# Proteins co-purifying with an outer mitochondrial membrane ubiquitin-fusion substrate (mitoUFD) versus mitoGFP in Caenorhabditis elegans

mitoUFD is a model degradation substrate in which a non-cleavable ubiquitin is fused to GFP and anchored in the outer mitochondrial membrane by the FIS-1 transmembrane segment. It is expressed in all tissues of the worm and is normally cleared by the ubiquitin–proteasome system. Mitochondria were enriched from day 1 adult worms by differential centrifugation and solubilised with digitonin, and the fusion was captured with GFP-Trap beads. The control was the same construct without the ubiquitin, so proteins enriched with mitoUFD are candidates that recognise the ubiquitin signal rather than GFP or the membrane anchor.

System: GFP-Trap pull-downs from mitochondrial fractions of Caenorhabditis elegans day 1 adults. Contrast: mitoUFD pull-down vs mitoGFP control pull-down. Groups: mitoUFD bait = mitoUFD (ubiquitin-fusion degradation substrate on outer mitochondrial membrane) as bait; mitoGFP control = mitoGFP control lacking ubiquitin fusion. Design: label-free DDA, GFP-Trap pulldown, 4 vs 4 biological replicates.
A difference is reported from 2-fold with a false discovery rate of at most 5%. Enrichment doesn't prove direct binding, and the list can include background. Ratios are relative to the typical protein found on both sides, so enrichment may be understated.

Of 839 proteins compared, 66 were enriched.

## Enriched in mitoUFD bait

| Gene | Protein id | Description | Factor | Same direction in |
| --- | --- | --- | --- | --- |
| gtbp-1 | Q21351 | Ras GTPase-activating protein-binding protein gtbp-1 | 3× | 4/4 |
| iff-1 | P34563 | Eukaryotic translation initiation factor 5A-1 | 2.6× | 4/4 |
| eif-2A | Q19052 | Eukaryotic translation initiation factor 2A | 2.5× | 4/4 |
| WBGene00003148 | H21P03.1 | HTH cro\/C1-type domain-containing protein | 2.5× | 4/4 |
| WBGene00022114 | Y71F9AL.9 |  | 2.3× | 4/4 |
| WBGene00011629 | T08G11.1b |  | 2.1× | 4/4 |
| WBGene00019537 | K08D12.3a | CCHC-type domain-containing protein | 2.1× | 4/4 |

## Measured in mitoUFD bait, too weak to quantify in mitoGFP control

| Gene | Accession | Protein name | Replicates detected |
| --- | --- | --- | --- |
| pqn-59 | O61708 | Prion-like (glutamine/asparagine-rich) domain bearing protein pqn-59 | 4/4 |
| hrpk-1 | P91277 | Heterogeneous nuclear ribonucleoprotein K homolog | 4/4 |
| hil-5 | O01833 | Histone H1.5 | 4/4 |
| F44E2.8 | P34438 | Uncharacterized protein F44E2.8 | 4/4 |
| WBGene00004743 | M01D7.2a | Secretory carrier-associated membrane protein | 4/4 |
| WBGene00012973 | Y48A6B.13a |  | 4/4 |
| WBGene00003795 | F59A2.1a |  | 4/4 |
| WBGene00000122 | M18.7a | FoP_duplication domain-containing protein | 4/4 |
| WBGene00003596 | T19A6.2b | Nucleolar GTP-binding protein 2 | 4/4 |
| gfm-1 | Q9XV52 | Elongation factor G, mitochondrial | 4/4 |
| WBGene00019162 | H06H21.3 | Eukaryotic translation initiation factor 4C | 4/4 |
| WBGene00012126 | T28D6.6a | OBG-type G domain-containing protein | 4/4 |
| Y48A6B.3 | Q9XXD4 | Putative H/ACA ribonucleoprotein complex subunit 2-like protein | 4/4 |
| snr-2 | P91918 | Probable small nuclear ribonucleoprotein-associated protein B | 4/4 |
| WBGene00011408 | T04A8.6 | RRM domain-containing protein | 4/4 |
| WBGene00022268 | Y73E7A.1a |  | 4/4 |
| asp-3 | P55956 | Aspartic protease 3 | 4/4 |
| mlc-2/mlc-1 | P19626 | Myosin regulatory light chain 2 | 4/4 |
| kin-2 | P30625 | cAMP-dependent protein kinase regulatory subunit | 4/4 |
| gyf-1 | Q09237 | GYF domain-containing protein gyf-1 | 4/4 |
| hmg-12 | G5EDQ2 | High mobility group protein hmg-12 | 4/4 |
| WBGene00001333 | C01G8.5a | Moesin\/ezrin\/radixin homolog 1 | 4/4 |
| ubxn-4 | P34631 | UBX domain-containing protein 4 | 4/4 |
| WBGene00003785 | Y53C12B.3e | Nanos-type domain-containing protein | 4/4 |
| WBGene00001404 | K07A3.1a | Fructose-bisphosphatase | 4/4 |
| WBGene00010631 | K07C5.8a | Striatin domain-containing protein | 4/4 |
| WBGene00018395 | F43E2.7 |  | 4/4 |
| ipgm-1 | G5EFZ1 | 2,3-bisphosphoglycerate-independent phosphoglycerate mutase | 4/4 |
| rsp-3 | Q9NEW6 | Probable splicing factor, arginine/serine-rich 3 | 4/4 |
| hmt-1 | G5EFD4 | Heavy metal tolerance factor 1 | 4/4 |
| gsy-1 | Q9U2D9 | Glycogen [starch] synthase | 4/4 |
| ifb-1 | Q19289 | Intermediate filament protein ifb-1 | 4/4 |
| WBGene00009207 | F28C6.8b |  | 4/4 |
| ztf-7 | Q20448 | Zinc finger protein ztf-7 | 4/4 |
| ZC434.8 | Q27535 | Probable arginine kinase ZC434.8 | 4/4 |
| WBGene00012697 | Y39B6A.39a | MRP-S28 domain-containing protein | 4/4 |
| WBGene00012316 | W06H3.3a | CTP synthase | 4/4 |
| WBGene00006512 | F18E2.2 |  | 4/4 |
| pbs-5 | Q9XUV0 | Proteasome subunit pbs-5 | 4/4 |
| mtrr-1 | Q17574 | Methionine synthase reductase | 4/4 |
| WBGene00010084 | F55B11.2 |  | 4/4 |
| Y48A6B.9 | Q9XXC8 | Enoyl-[acyl-carrier-protein] reductase, mitochondrial | 4/4 |
| nsf-1 | Q94392 | Vesicle-fusing ATPase | 4/4 |
| WBGene00019068 | F58H7.2 | Amidase domain-containing protein | 4/4 |
| WBGene00007235 | C01G10.8 | Aha1_N domain-containing protein | 4/4 |
| WBGene00017574 | F18F11.1 |  | 4/4 |
| tsfm-1 | Q20819 | Elongation factor Ts, mitochondrial | 4/4 |
| WBGene00004167 | Y57A10A.18a | MATH domain-containing protein | 4/4 |
| mrpl-44 | P34384 | Large ribosomal subunit protein mL44 | 4/4 |
| WBGene00022848 | ZK1055.7 |  | 4/4 |
| top-2 | Q23670 | DNA topoisomerase 2 top-2 | 4/4 |
| wago-1 | Q21770 | Argonaute protein wago-1 | 4/4 |
| rpn-6.1 | Q20938 | Probable 26S proteasome regulatory subunit rpn-6.1 | 4/4 |
| cra-1 | Q21986 | N-terminal acetyltransferase B complex subunit NAA25 homolog | 4/4 |
| chdp-1 | P91027 | Calponin homology domain-containing protein | 4/4 |
| WBGene00000974 | Y39A1A.11b |  | 4/4 |
| WBGene00006945 | Y80D3A.1 | Tryptophan--tRNA ligase | 4/4 |
| mrps-17 | Q11189 | Small ribosomal subunit protein uS17m | 4/4 |
| WBGene00021334 | Y34D9A.10 | Vesicle-fusing ATPase | 4/4 |

Several of the most enriched proteins are RNA-binding or translation-related: the G3BP homologue GTBP-1, eIF5A (IFF-1), eIF2A, the prion-like protein PQN-59 and the hnRNP K homologue HRPK-1. The mitochondrial fraction is crude, so matrix proteins such as mitochondrial EF-G (GFM-1) and a mitochondrial ribosomal protein may reflect co-purification rather than direct binding. Proteins found only with the bait tend to be low in abundance, and their not being detected in the control pull-downs does not show they are missing there.